Title: PSMB5, Proteasome subunit beta, Felis catus

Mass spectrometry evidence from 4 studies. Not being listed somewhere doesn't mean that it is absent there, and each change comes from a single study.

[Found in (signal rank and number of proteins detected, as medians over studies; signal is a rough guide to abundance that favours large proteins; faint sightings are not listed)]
• brain [#460 of 1300 (1 study)]
• oocytes [#1000 of 3200 (1 study)]
• renal cortex [#940 of 2600 (1 study)]
• skeletal muscle [#890 of 2100 (1 study)]
• renal medulla [#1300 of 2400 (1 study)]